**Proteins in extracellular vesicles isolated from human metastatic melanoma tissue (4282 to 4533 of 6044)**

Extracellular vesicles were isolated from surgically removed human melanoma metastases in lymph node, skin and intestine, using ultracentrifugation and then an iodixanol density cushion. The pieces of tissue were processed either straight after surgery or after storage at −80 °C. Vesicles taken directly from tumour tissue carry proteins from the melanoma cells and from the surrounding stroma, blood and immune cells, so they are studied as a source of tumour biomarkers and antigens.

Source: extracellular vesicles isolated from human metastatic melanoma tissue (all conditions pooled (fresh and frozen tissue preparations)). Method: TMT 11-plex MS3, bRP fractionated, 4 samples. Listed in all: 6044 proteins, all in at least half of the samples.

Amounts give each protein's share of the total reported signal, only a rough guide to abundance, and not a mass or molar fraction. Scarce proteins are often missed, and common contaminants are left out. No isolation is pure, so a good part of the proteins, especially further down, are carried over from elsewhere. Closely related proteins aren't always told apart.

THO complex subunit 4 (ALYREF) [Q86V81]: 34 ppm, annotated in: nucleus and cytoplasm; Latexin (LXN) [Q9BS40]: 34 ppm, annotated in: cytoplasm; Vacuolar ATPase assembly integral membrane protein VMA21 (VMA21) [Q3ZAQ7]: 34 ppm, annotated in: endoplasmic reticulum and cytoplasmic vesicle; Transforming growth factor beta-1 proprotein (TGFB1) [P01137]: 34 ppm, annotated in: secreted and extracellular space; Transcription termination factor 1, mitochondrial (MTERF1) [Q99551]: 34 ppm, annotated in: mitochondrion; Mediator of RNA polymerase II transcription subunit 18 (MED18) [Q9BUE0]: 34 ppm, annotated in: nucleus; Small ribosomal subunit protein mS40 (MRPS18B) [Q9Y676]: 34 ppm, annotated in: mitochondrion; Ras-specific guanine nucleotide-releasing factor RalGPS2 (RALGPS2) [Q86X27]: 34 ppm, annotated in: cytoplasm and cell membrane; Ribonuclease P protein subunit p29 (POP4) [O95707]: 34 ppm, annotated in: nucleus and nucleolus; Purine nucleoside phosphorylase (PNP) [P00491]: 34 ppm, annotated in: cytoplasm; Transcription intermediary factor 1-alpha (TRIM24) [O15164]: 34 ppm, annotated in: nucleus and cytoplasm; Ankyrin repeat domain-containing protein 13A (ANKRD13A) [Q8IZ07]: 34 ppm, annotated in: cell membrane and late endosome; Zinc finger protein 677 (ZNF677) [Q86XU0]: 34 ppm, annotated in: nucleus; Rab proteins geranylgeranyltransferase component A 1 (CHM) [P24386]: 34 ppm, annotated in: cytoplasm and cytosol; ATP synthase subunit epsilon-like protein, mitochondrial (ATP5F1EP2) [Q5VTU8]: 34 ppm, annotated in: mitochondrion; Bridge-like lipid transfer protein family member 3B (BLTP3B) [A0JNW5]: 34 ppm, annotated in: cytoplasm and cytosol; Peroxisomal biogenesis factor 19 (PEX19) [P40855]: 34 ppm, annotated in: cytoplasm and peroxisome; TNF receptor-associated factor 3 (TRAF3) [Q13114]: 34 ppm, annotated in: cytoplasm and endosome; Transmembrane 6 superfamily member 1 (TM6SF1) [Q9BZW5]: 34 ppm, annotated in: lysosome; Large ribosomal subunit protein bL28m (MRPL28) [Q13084]: 34 ppm, annotated in: mitochondrion; Inositol hexakisphosphate and diphosphoinositol-pentakisphosphate kinase 2 (PPIP5K2) [O43314]: 34 ppm, annotated in: cytoplasm and cytosol.
Immunity-related GTPase family Q protein (IRGQ) [Q8WZA9]: 34 ppm, annotated in: lysosome and cytoplasmic vesicle; Iron-responsive element-binding protein 2 (IREB2) [P48200]: 34 ppm, annotated in: cytoplasm; Nipped-B-like protein (NIPBL) [Q6KC79]: 34 ppm, annotated in: nucleus and chromosome; Serine/threonine-protein kinase A-Raf (ARAF) [P10398]: 34 ppm; Damage-control phosphatase ARMT1 (ARMT1) [Q9H993]: 34 ppm; Ubiquitin-like protein ATG12 (ATG12) [O94817]: 34 ppm, annotated in: cytoplasm and preautophagosomal structure membrane; F-box/LRR-repeat protein 6 (FBXL6) [Q8N531]: 34 ppm; DNA polymerase subunit gamma-1 (POLG) [P54098]: 34 ppm, annotated in: mitochondrion; DNA-binding protein REPIN1 (REPIN1) [Q9BWE0]: 34 ppm, annotated in: nucleus and cytoplasm; Arylsulfatase L (ARSL) [P51690]: 34 ppm, annotated in: Golgi; Signal peptide peptidase-like 2B (SPPL2B) [Q8TCT7]: 33 ppm, annotated in: cell membrane and Golgi; Thyroid receptor-interacting protein 11 (TRIP11) [Q15643]: 33 ppm, annotated in: Golgi and cytoplasm; Caveolae-associated protein 3 (CAVIN3) [Q969G5]: 33 ppm, annotated in: cytoplasm and membrane; SLIT-ROBO Rho GTPase-activating protein 1 (SRGAP1) [Q7Z6B7]: 33 ppm; DNA-directed RNA polymerase III subunit RPC3 (POLR3C) [Q9BUI4]: 33 ppm, annotated in: nucleus; Shiftless antiviral inhibitor of ribosomal frameshifting protein (SHFL) [Q9NUL5]: 33 ppm, annotated in: cytoplasm and nucleus; Golgin subfamily A member 5 (GOLGA5) [Q8TBA6]: 33 ppm, annotated in: Golgi; Poliovirus receptor (PVR) [P15151]: 33 ppm, annotated in: cell membrane and secreted; Methionine adenosyltransferase 2 subunit beta (MAT2B) [Q9NZL9]: 33 ppm; Paralemmin-1 (PALM) [O75781]: 33 ppm, annotated in: cell membrane and cell projection; Plasmanylethanolamine desaturase 1 (PEDS1) [A5PLL7]: 33 ppm, annotated in: endoplasmic reticulum.
Rab-like protein 2B (RABL2B) [Q9UNT1]: 33 ppm, annotated in: cytoplasm and cytoskeleton; Rhophilin-2 (RHPN2) [Q8IUC4]: 33 ppm, annotated in: cytoplasm and perinuclear region; TBC1 domain family member 20 (TBC1D20) [Q96BZ9]: 33 ppm, annotated in: membrane; General transcription and DNA repair factor IIH helicase/translocase subunit XPB (ERCC3) [P19447]: 33 ppm, annotated in: nucleus; Complement C4-B (C4B) [P0C0L5]: 33 ppm, annotated in: secreted and synapse; WD repeat-containing protein 89 (WDR89) [Q96FK6]: 33 ppm; Ribonucleoside-diphosphate reductase subunit M2 (RRM2) [P31350]: 33 ppm, annotated in: cytoplasm and nucleus; ADP-ribosylation factor-binding protein GGA1 (GGA1) [Q9UJY5]: 33 ppm, annotated in: Golgi and endosome membrane; Vang-like protein 2 (VANGL2) [Q9ULK5]: 33 ppm, annotated in: cell membrane; Ubiquitin carboxyl-terminal hydrolase 32 (USP32) [Q8NFA0]: 33 ppm, annotated in: Golgi; Protein AMBP (AMBP) [P02760]: 33 ppm, annotated in: secreted and endoplasmic reticulum; Nuclear factor 1 A-type (NFIA) [Q12857]: 33 ppm, annotated in: nucleus; FERM domain-containing protein 8 (FRMD8) [Q9BZ67]: 33 ppm, annotated in: cytoplasm and cytosol; Calcium-regulated heat-stable protein 1 (CARHSP1) [Q9Y2V2]: 33 ppm, annotated in: cytoplasm and p-body; Ankyrin repeat domain-containing protein 27 (ANKRD27) [Q96NW4]: 33 ppm, annotated in: early endosome and late endosome; Serine incorporator 5 (SERINC5) [Q86VE9]: 33 ppm, annotated in: cell membrane and cytoplasm; TBC1 domain family member 24 (TBC1D24) [Q9ULP9]: 33 ppm, annotated in: cell membrane and cytoplasm; Kinesin-associated protein 3 (KIFAP3) [Q92845]: 33 ppm; 1-phosphatidylinositol 4,5-bisphosphate phosphodiesterase delta-3 (PLCD3) [Q8N3E9]: 33 ppm, annotated in: membrane and cytoplasm; 5'-nucleotidase domain-containing protein 2 (NT5DC2) [Q9H857]: 33 ppm, annotated in: cytoplasm; Glycogen synthase kinase-3 alpha (GSK3A) [P49840]: 33 ppm.
Gamma-taxilin (TXLNG) [Q9NUQ3]: 33 ppm, annotated in: nucleus and cytoplasm; Sterile alpha motif domain-containing protein 9 (SAMD9) [Q5K651]: 33 ppm, annotated in: cytoplasm; DNA-directed RNA polymerase II subunit RPB9 (POLR2I) [P36954]: 33 ppm, annotated in: nucleus and nucleolus; Cartilage acidic protein 1 (CRTAC1) [Q9NQ79]: 33 ppm, annotated in: secreted and extracellular space; Transport and Golgi organization protein 2 homolog (TANGO2) [Q6ICL3]: 33 ppm, annotated in: cytoplasm and mitochondrion; Cytochrome c oxidase assembly protein COX14 (COX14) [Q96I36]: 33 ppm, annotated in: mitochondrion; Neogenin (NEO1) [Q92859]: 33 ppm, annotated in: cell membrane; Protein Njmu-R1 (C17orf75) [Q9HAS0]: 33 ppm, annotated in: Golgi and cytoplasmic vesicle; Caspase-9 (CASP9) [P55211]: 33 ppm; CXXC motif containing zinc binding protein (CZIB) [Q9NWV4]: 33 ppm; Cyclic AMP-dependent transcription factor ATF-6 alpha (ATF6) [P18850]: 33 ppm, annotated in: endoplasmic reticulum and Golgi; Glypican-4 (GPC4) [O75487]: 33 ppm, annotated in: cell membrane and secreted; Ubiquitin-conjugating enzyme E2 Q1 (UBE2Q1) [Q7Z7E8]: 33 ppm, annotated in: nucleus and cell projection; Nucleoprotein TPR (TPR) [P12270]: 33 ppm, annotated in: nucleus and nuclear pore complex; WD repeat and FYVE domain-containing protein 3 (WDFY3) [Q8IZQ1]: 32 ppm, annotated in: nucleus and cytoplasm; Paired amphipathic helix protein Sin3a (SIN3A) [Q96ST3]: 32 ppm, annotated in: nucleus and nucleolus; Adenosylhomocysteinase 3 (AHCYL2) [Q96HN2]: 32 ppm, annotated in: cytoplasm and microsome; ER lumen protein-retaining receptor 3 (KDELR3) [O43731]: 32 ppm, annotated in: endoplasmic reticulum and Golgi; Semaphorin-3B (SEMA3B) [Q13214]: 32 ppm, annotated in: secreted and endoplasmic reticulum; Ubiquitin-associated and SH3 domain-containing protein B (UBASH3B) [Q8TF42]: 32 ppm, annotated in: cytoplasm and nucleus; TIP41-like protein (TIPRL) [O75663]: 32 ppm, annotated in: cytoplasm.
UPF0711 protein C18orf21 (C18orf21) [Q32NC0]: 32 ppm; Phosphofurin acidic cluster sorting protein 2 (PACS2) [Q86VP3]: 32 ppm, annotated in: endoplasmic reticulum and mitochondrion; Guanine nucleotide exchange protein SMCR8 (SMCR8) [Q8TEV9]: 32 ppm, annotated in: cytoplasm and nucleus; Integrator complex assembly factor BRAT1 (BRAT1) [Q6PJG6]: 32 ppm, annotated in: nucleus and cytoplasm; Bcl-2-related ovarian killer protein (BOK) [Q9UMX3]: 32 ppm, annotated in: mitochondrion and endoplasmic reticulum; EGF-containing fibulin-like extracellular matrix protein 1 (EFEMP1) [Q12805]: 32 ppm, annotated in: secreted and extracellular space; FYVE, RhoGEF and PH domain-containing protein 5 (FGD5) [Q6ZNL6]: 32 ppm, annotated in: cytoplasm and cytoskeleton; Histone H2B type 2-F (H2BC18) [Q5QNW6]: 32 ppm, annotated in: nucleus and chromosome; Gamma-tubulin complex component 6 (TUBGCP6) [Q96RT7]: 32 ppm, annotated in: cytoplasm and cytoskeleton; Sarcosine dehydrogenase, mitochondrial (SARDH) [Q9UL12]: 32 ppm, annotated in: mitochondrion; Fc receptor-like A (FCRLA) [Q7L513]: 32 ppm, annotated in: cytoplasm; Zinc finger C3HC-type protein 1 (ZC3HC1) [Q86WB0]: 32 ppm, annotated in: nucleus; Cleavage and polyadenylation specificity factor subunit 2 (CPSF2) [Q9P2I0]: 32 ppm, annotated in: nucleus; Zinc finger protein 141 (ZNF141) [Q15928]: 32 ppm, annotated in: nucleus; Centromere protein C (CENPC) [Q03188]: 32 ppm, annotated in: nucleus and chromosome; Small VCP/p97-interacting protein (SVIP) [Q8NHG7]: 32 ppm, annotated in: membrane and smooth endoplasmic reticulum membrane; Lysosomal cholesterol signaling protein (GPR155) [Q7Z3F1]: 32 ppm, annotated in: lysosome; Biogenesis of lysosome-related organelles complex 1 subunit 1 (BLOC1S1) [P78537]: 32 ppm, annotated in: mitochondrion and cytoplasm; Acireductone dioxygenase (ADI1) [Q9BV57]: 32 ppm, annotated in: cytoplasm and nucleus; Ribonuclease K6 (RNASE6) [Q93091]: 32 ppm, annotated in: secreted and lysosome; Protein NipSnap homolog 3A (NIPSNAP3A) [Q9UFN0]: 32 ppm, annotated in: cytoplasm and cytosol.
Gamma-parvin (PARVG) [Q9HBI0]: 32 ppm, annotated in: cell junction and focal adhesion; Serine/threonine-protein phosphatase 4 regulatory subunit 3A (PPP4R3A) [Q6IN85]: 32 ppm, annotated in: cytoplasm and cytoskeleton; Cytosolic iron-sulfur assembly component 2B (CIAO2B) [Q9Y3D0]: 32 ppm, annotated in: nucleus and cytoplasm; DDB1- and CUL4-associated factor 13 (DCAF13) [Q9NV06]: 32 ppm, annotated in: nucleus and nucleolus; Dimethylaniline monooxygenase [N-oxide-forming] 4 (FMO4) [P31512]: 32 ppm, annotated in: microsome membrane and endoplasmic reticulum; Polypyrimidine tract-binding protein 1 (PTBP1) [P26599]: 32 ppm, annotated in: nucleus; Large ribosomal subunit protein mL64 (GADD45GIP1) [Q8TAE8]: 32 ppm, annotated in: mitochondrion and nucleus; Ficolin-3 (FCN3) [O75636]: 32 ppm, annotated in: secreted; Protein IMPACT (IMPACT) [Q9P2X3]: 32 ppm, annotated in: cytoplasm; DNA mismatch repair protein Mlh1 (MLH1) [P40692]: 32 ppm, annotated in: nucleus and chromosome; Solute carrier family 2, facilitated glucose transporter member 6 (SLC2A6) [Q9UGQ3]: 32 ppm, annotated in: lysosome; GTPase IMAP family member 1 (GIMAP1) [Q8WWP7]: 32 ppm, annotated in: endoplasmic reticulum and Golgi; Protein PBDC1 (PBDC1) [Q9BVG4]: 32 ppm; Lymphocyte-specific protein 1 (LSP1) [P33241]: 32 ppm, annotated in: cell membrane; Serine/arginine repetitive matrix protein 2 (SRRM2) [Q9UQ35]: 32 ppm, annotated in: nucleus; Neutrophil cytosol factor 1 (NCF1) [P14598]: 32 ppm, annotated in: cytoplasm and cytosol; Probable thioesterase PNKD (PNKD) [Q8N490]: 32 ppm, annotated in: cell membrane and mitochondrion; Solute carrier family 25 member 35 (SLC25A35) [Q3KQZ1]: 31 ppm, annotated in: mitochondrion; Protein SYS1 homolog (SYS1) [Q8N2H4]: 31 ppm, annotated in: Golgi; PDZ domain-containing protein 8 (PDZD8) [Q8NEN9]: 31 ppm, annotated in: endoplasmic reticulum; Pseudouridylate synthase TRUB1 (TRUB1) [Q8WWH5]: 31 ppm, annotated in: nucleus and cytoplasm.
Immediate early response 3-interacting protein 1 (IER3IP1) [Q9Y5U9]: 31 ppm, annotated in: endoplasmic reticulum; Zinc transporter SLC39A7 (SLC39A7) [Q92504]: 31 ppm, annotated in: endoplasmic reticulum and Golgi; Glia maturation factor beta (GMFB) [P60983]: 31 ppm; Carbohydrate sulfotransferase 9 (CHST9) [Q7L1S5]: 31 ppm, annotated in: Golgi and secreted; Glutamyl-tRNA(Gln) amidotransferase subunit C, mitochondrial (GATC) [O43716]: 31 ppm, annotated in: mitochondrion; NADH dehydrogenase [ubiquinone] 1 alpha subcomplex subunit 11 (NDUFA11) [Q86Y39]: 31 ppm, annotated in: mitochondrion; Acetyl-coenzyme A synthetase, cytoplasmic (ACSS2) [Q9NR19]: 31 ppm, annotated in: cytoplasm and cytosol; DBH-like monooxygenase protein 1 (MOXD1) [Q6UVY6]: 31 ppm, annotated in: endoplasmic reticulum; Toll-like receptor 7 (TLR7) [Q9NYK1]: 31 ppm, annotated in: endoplasmic reticulum and endosome; DET1- and DDB1-associated protein 1 (DDA1) [Q9BW61]: 31 ppm; Protein-serine O-palmitoleoyltransferase porcupine (PORCN) [Q9H237]: 31 ppm, annotated in: endoplasmic reticulum; Ketosamine-3-kinase (FN3KRP) [Q9HA64]: 31 ppm; Required for meiotic nuclear division protein 1 homolog (RMND1) [Q9NWS8]: 31 ppm, annotated in: mitochondrion; SR-related and CTD-associated factor 8 (SCAF8) [Q9UPN6]: 31 ppm, annotated in: nucleus; Coiled-coil domain-containing protein 8 (CCDC8) [Q9H0W5]: 31 ppm, annotated in: cytoplasm and cytoskeleton; TAF6-like RNA polymerase II p300/CBP-associated factor-associated factor 65 kDa subunit 6L (TAF6L) [Q9Y6J9]: 31 ppm, annotated in: nucleus; DNA methyltransferase 1-associated protein 1 (DMAP1) [Q9NPF5]: 31 ppm, annotated in: nucleus and cytoplasm; Phosphatidylserine decarboxylase proenzyme, mitochondrial (PISD) [Q9UG56]: 31 ppm, annotated in: mitochondrion and cytoplasm; Glycodelin (PAEP) [P09466]: 31 ppm, annotated in: secreted; Vacuolar protein-sorting-associated protein 25 (VPS25) [Q9BRG1]: 31 ppm, annotated in: cytoplasm and endosome membrane; RNA polymerase-associated protein CTR9 homolog (CTR9) [Q6PD62]: 31 ppm, annotated in: nucleus.
Integrator complex subunit 10 (INTS10) [Q9NVR2]: 31 ppm, annotated in: nucleus; Translation initiation factor eIF2B subunit epsilon (EIF2B5) [Q13144]: 31 ppm, annotated in: cytoplasm and cytosol; Phospholipid phosphatase 2 (PLPP2) [O43688]: 31 ppm, annotated in: membrane and cell membrane; Disintegrin and metalloproteinase domain-containing protein 15 (ADAM15) [Q13444]: 31 ppm, annotated in: endomembrane system and cell junction; ATP synthase subunit s, mitochondrial (DMAC2L) [Q99766]: 31 ppm, annotated in: mitochondrion; DNA topoisomerase 3-alpha (TOP3A) [Q13472]: 31 ppm, annotated in: mitochondrion; Probable RNA-binding protein 19 (RBM19) [Q9Y4C8]: 31 ppm, annotated in: nucleus and nucleolus; FUN14 domain-containing protein 2 (FUNDC2) [Q9BWH2]: 31 ppm, annotated in: mitochondrion and nucleus; Death-associated protein kinase 1 (DAPK1) [P53355]: 31 ppm, annotated in: cytoplasm and cytoskeleton; Urokinase plasminogen activator surface receptor (PLAUR) [Q03405]: 31 ppm, annotated in: cell membrane and cell projection; Serine/arginine-rich splicing factor 5 (SRSF5) [Q13243]: 31 ppm, annotated in: nucleus; CCHC-type zinc finger nucleic acid binding protein (CNBP) [P62633]: 31 ppm, annotated in: nucleus and cytoplasm; Tyrosine-protein kinase Yes (YES1) [P07947]: 31 ppm, annotated in: cell membrane and cytoplasm; Ubiquitin-associated protein 2-like (UBAP2L) [Q14157]: 31 ppm, annotated in: nucleus and chromosome; [Pyruvate dehydrogenase (acetyl-transferring)] kinase isozyme 2, mitochondrial (PDK2) [Q15119]: 31 ppm, annotated in: mitochondrion; NEDD8-activating enzyme E1 regulatory subunit (NAE1) [Q13564]: 31 ppm, annotated in: cell membrane; Transcription factor p65 (RELA) [Q04206]: 31 ppm, annotated in: nucleus and cytoplasm; Apolipoprotein L1 (APOL1) [O14791]: 31 ppm, annotated in: secreted; Large ribosomal subunit protein mL40 (MRPL40) [Q9NQ50]: 31 ppm, annotated in: mitochondrion; Melanoma inhibitory activity protein 2 (MIA2) [Q96PC5]: 31 ppm, annotated in: endoplasmic reticulum; Collectin-12 (COLEC12) [Q5KU26]: 31 ppm, annotated in: membrane.
TRPM8 channel-associated factor 1 (TCAF1) [Q9Y4C2]: 31 ppm, annotated in: cell membrane; Elongator complex protein 3 (ELP3) [Q9H9T3]: 31 ppm, annotated in: cytoplasm and nucleus; 2-(3-amino-3-carboxypropyl)histidine synthase subunit 2 (DPH2) [Q9BQC3]: 31 ppm; Biogenesis of lysosome-related organelles complex 1 subunit 5 (BLOC1S5) [Q8TDH9]: 30 ppm; Zinc finger protein ZPR1 (ZPR1) [O75312]: 30 ppm, annotated in: nucleus and nucleolus; Serine/threonine-protein kinase PRP4 homolog (PRP4K) [Q13523]: 30 ppm, annotated in: nucleus and chromosome; EH domain-binding protein 1 (EHBP1) [Q8NDI1]: 30 ppm, annotated in: cytoplasm and membrane; Serine/threonine-protein kinase Nek1 (NEK1) [Q96PY6]: 30 ppm, annotated in: nucleus and cytoplasm; Transmembrane protein 41A (TMEM41A) [Q96HV5]: 30 ppm, annotated in: membrane; Deoxyuridine 5'-triphosphate nucleotidohydrolase, mitochondrial (DUT) [P33316]: 30 ppm, annotated in: nucleus and mitochondrion; Arfaptin-2 (ARFIP2) [P53365]: 30 ppm, annotated in: Golgi; GMP reductase 2 (GMPR2) [Q9P2T1]: 30 ppm; BAR/IMD domain-containing adapter protein 2 (BAIAP2) [Q9UQB8]: 30 ppm, annotated in: cytoplasm and membrane; Adaptin ear-binding coat-associated protein 1 (NECAP1) [Q8NC96]: 30 ppm, annotated in: cytoplasmic vesicle and clathrin-coated vesicle membrane; Emerin (EMD) [P50402]: 30 ppm, annotated in: nucleus; COMM domain-containing protein 4 (COMMD4) [Q9H0A8]: 30 ppm, annotated in: cytoplasm and nucleus; Signal-induced proliferation-associated protein 1 (SIPA1) [Q96FS4]: 30 ppm, annotated in: nucleus and cytoplasm; Immunoglobulin kappa variable 3D-20 (IGKV3D-20) [A0A0C4DH25]: 30 ppm, annotated in: secreted and cell membrane; S-adenosyl-L-methionine-dependent tRNA 4-demethylwyosine synthase TYW1 (TYW1) [Q9NV66]: 30 ppm; Meiosis-specific coiled-coil domain-containing protein MEIOC (MEIOC) [A2RUB1]: 30 ppm, annotated in: cytoplasm and nucleus; Synemin (SYNM) [O15061]: 30 ppm, annotated in: cytoplasm and cytoskeleton.
E3 ubiquitin-protein ligase TRIM41 (TRIM41) [Q8WV44]: 30 ppm, annotated in: cytoplasm and nucleus; Folliculin (FLCN) [Q8NFG4]: 30 ppm, annotated in: lysosome and cytoplasm; 6-phosphofructo-2-kinase/fructose-2,6-bisphosphatase 3 (PFKFB3) [Q16875]: 30 ppm; Peptidyl-tRNA hydrolase (PTRH1) [Q86Y79]: 30 ppm; Core-binding factor subunit beta (CBFB) [Q13951]: 30 ppm, annotated in: nucleus; Amyloid beta A4 precursor protein-binding family B member 1-interacting protein (APBB1IP) [Q7Z5R6]: 30 ppm, annotated in: cell membrane and cell projection; Pre-mRNA-splicing factor RBM22 (RBM22) [Q9NW64]: 30 ppm, annotated in: nucleus and cytoplasm; Splicing factor 45 (RBM17) [Q96I25]: 30 ppm, annotated in: nucleus; Diablo IAP-binding mitochondrial protein (DIABLO) [Q9NR28]: 30 ppm, annotated in: mitochondrion and cytoplasm; Phosphoserine aminotransferase (PSAT1) [Q9Y617]: 30 ppm; Toll-like receptor 8 (TLR8) [Q9NR97]: 30 ppm, annotated in: endosome membrane; Zinc finger CCCH domain-containing protein 15 (ZC3H15) [Q8WU90]: 30 ppm, annotated in: cytoplasm and nucleus; Protein kinase C and casein kinase substrate in neurons protein 3 (PACSIN3) [Q9UKS6]: 30 ppm, annotated in: cytoplasm and cell membrane; Zinc finger protein 806 (ZNF806) [P0C7X5]: 30 ppm; TBC1 domain family member 8B (TBC1D8B) [Q0IIM8]: 30 ppm, annotated in: cytoplasm and cytosol; 5-taurinomethyluridine-[tRNA] synthase subunit GTPB3, mitochondrial (GTPBP3) [Q969Y2]: 30 ppm, annotated in: mitochondrion and cytoplasm; Acyl-coenzyme A thioesterase THEM4 (THEM4) [Q5T1C6]: 30 ppm, annotated in: cell membrane and cell projection; Extracellular sulfatase Sulf-2 (SULF2) [Q8IWU5]: 30 ppm, annotated in: endoplasmic reticulum and Golgi; DNA dC->dU-editing enzyme APOBEC-3D (APOBEC3D) [Q96AK3]: 30 ppm, annotated in: cytoplasm and p-body; Ras-related protein Rab-2B (RAB2B) [Q8WUD1]: 29 ppm, annotated in: cell membrane and endoplasmic reticulum; Exosome complex component RRP41 (EXOSC4) [Q9NPD3]: 29 ppm, annotated in: cytoplasm and nucleus.
Peroxisomal ATPase PEX1 (PEX1) [O43933]: 29 ppm, annotated in: cytoplasm and cytosol; Leukocyte receptor cluster member 8 (LENG8) [Q96PV6]: 29 ppm; 6-phosphofructo-2-kinase/fructose-2,6-bisphosphatase 4 (PFKFB4) [Q16877]: 29 ppm; THO complex subunit 6 (THOC6) [Q86W42]: 29 ppm, annotated in: nucleus; NF-kappa-B inhibitor epsilon (NFKBIE) [O00221]: 29 ppm, annotated in: cytoplasm; Large proline-rich protein BAG6 (BAG6) [P46379]: 29 ppm, annotated in: cytoplasm and cytosol; Carbonic anhydrase 5B, mitochondrial (CA5B) [Q9Y2D0]: 29 ppm, annotated in: mitochondrion; Protein spire homolog 1 (SPIRE1) [Q08AE8]: 29 ppm, annotated in: cytoplasm and cytoskeleton; Nuclear exosome regulator NRDE2 (NRDE2) [Q9H7Z3]: 29 ppm, annotated in: nucleus and nucleolus; Ubiquitin-like protein ISG15 (ISG15) [P05161]: 29 ppm, annotated in: cytoplasm and secreted; NADH dehydrogenase [ubiquinone] 1 subunit C1, mitochondrial (NDUFC1) [O43677]: 29 ppm, annotated in: mitochondrion; Bactericidal permeability-increasing protein (BPI) [P17213]: 29 ppm, annotated in: secreted and cytoplasmic granule membrane; NEDD4-like E3 ubiquitin-protein ligase WWP1 (WWP1) [Q9H0M0]: 29 ppm, annotated in: cytoplasm and cell membrane; Regulator of MON1-CCZ1 complex (RMC1) [Q96DM3]: 29 ppm, annotated in: lysosome and late endosome membrane; Phospholipase A1 member A (PLA1A) [Q53H76]: 29 ppm, annotated in: secreted; Dual serine/threonine and tyrosine protein kinase (DSTYK) [Q6XUX3]: 29 ppm, annotated in: cytoplasm and cell membrane; Leukocyte immunoglobulin-like receptor subfamily B member 3 (LILRB3) [O75022]: 29 ppm, annotated in: cell membrane; DNA topoisomerase 3-beta-1 (TOP3B) [O95985]: 29 ppm; Something about silencing protein 10 (UTP3) [Q9NQZ2]: 29 ppm, annotated in: nucleus and nucleolus; Polypeptide N-acetylgalactosaminyltransferase 10 (GALNT10) [Q86SR1]: 29 ppm, annotated in: Golgi; Mitogen-activated protein kinase 7 (MAPK7) [Q13164]: 29 ppm, annotated in: cytoplasm and nucleus.
Dual specificity protein kinase CLK2 (CLK2) [P49760]: 29 ppm, annotated in: nucleus; Sodium/hydrogen exchanger 6 (SLC9A6) [Q92581]: 29 ppm, annotated in: endosome membrane and recycling endosome membrane; SCY1-like protein 2 (SCYL2) [Q6P3W7]: 29 ppm, annotated in: cytoplasmic vesicle and clathrin-coated vesicle; Creatine kinase B-type (CKB) [P12277]: 29 ppm, annotated in: cytoplasm and cytosol; Acylphosphatase-1 (ACYP1) [P07311]: 29 ppm; Nucleoporin p54 (NUP54) [Q7Z3B4]: 29 ppm, annotated in: nucleus and nuclear pore complex; Ubiquitin-like protein 7 (UBL7) [Q96S82]: 29 ppm; Dipeptidyl peptidase 8 (DPP8) [Q6V1X1]: 29 ppm, annotated in: cytoplasm; Microtubule cross-linking factor 2 (MTCL2) [O94964]: 29 ppm, annotated in: cytoplasm and cytoskeleton; Histone acetyltransferase KAT7 (KAT7) [O95251]: 29 ppm, annotated in: nucleus and chromosome; Serum paraoxonase/arylesterase 1 (PON1) [P27169]: 28 ppm, annotated in: secreted and extracellular space; Importin-13 (IPO13) [O94829]: 28 ppm, annotated in: cytoplasm and nucleus; TNF receptor-associated factor 1 (TRAF1) [Q13077]: 28 ppm; Ras-related protein Rab-8A (RAB8A) [P61006]: 28 ppm, annotated in: cell membrane and Golgi; Neutrophil elastase (ELANE) [P08246]: 28 ppm, annotated in: cytoplasmic vesicle and phagosome; Chondroitin sulfate N-acetylgalactosaminyltransferase 2 (CSGALNACT2) [Q8N6G5]: 28 ppm, annotated in: Golgi; Peptide-N(4)-(N-acetyl-beta-glucosaminyl)asparagine amidase (NGLY1) [Q96IV0]: 28 ppm, annotated in: cytoplasm; Guanylate kinase (GUK1) [Q16774]: 28 ppm, annotated in: photoreceptor inner segment and cytoplasm; Mitochondrial intermembrane space import and assembly protein 40 (CHCHD4) [Q8N4Q1]: 28 ppm, annotated in: mitochondrion; Gamma-tubulin complex component 2 (TUBGCP2) [Q9BSJ2]: 28 ppm, annotated in: cytoplasm and cytoskeleton; Rho family-interacting cell polarization regulator 2 (RIPOR2) [Q9Y4F9]: 28 ppm, annotated in: cytoplasm and cytoskeleton.